Title: Mus musculus Slco4c1, Solute carrier organic anion transporter family member 4C1 [Q8BGD4]

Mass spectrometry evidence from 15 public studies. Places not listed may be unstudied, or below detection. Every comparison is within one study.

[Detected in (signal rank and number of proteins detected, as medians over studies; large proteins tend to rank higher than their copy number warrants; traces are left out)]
bone marrow neutrophils | #2000 of 3800 (2 studies)
lung neutrophils | #2400 of 4200 (1 study)
kidney | #3500 of 6600 (7 studies, 3400 to 4400)
blood myeloid cells | #3700 of 6000 (1 study)
lung | #5300 of 9700 (1 study)

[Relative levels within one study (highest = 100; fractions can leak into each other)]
kidney 100, brain 13, liver 13

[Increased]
4 weeks vs 1 week of age [kidney of C57BL/6J mice]: 9.1-fold (n=10)

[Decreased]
sepsis-associated acute kidney injury vs sepsis without kidney injury, both 24 h after LPS [kidney of adult male C57BL/6 mice]: 1.9-fold (n=6)
ischemia-reperfusion injury vs sham, both on control diet [kidney of male mice]: 2.1-fold (n=3)
ischemia-reperfusion injury vs sham, both on methionine-deprived diet [kidney of male mice]: 2.1-fold (n=3)

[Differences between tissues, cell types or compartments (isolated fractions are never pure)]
kidney vs brain [Mus musculus]: 7.3-fold higher (n=2)

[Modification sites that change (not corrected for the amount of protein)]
S26 phosphorylation (Q8BGD4): 72 h of epiblast-like cell induction vs untreated [mouse embryonic stem cells (E14TG2a) differentiated towards epiblast-like cells]: quantified only in 0 min (n=4)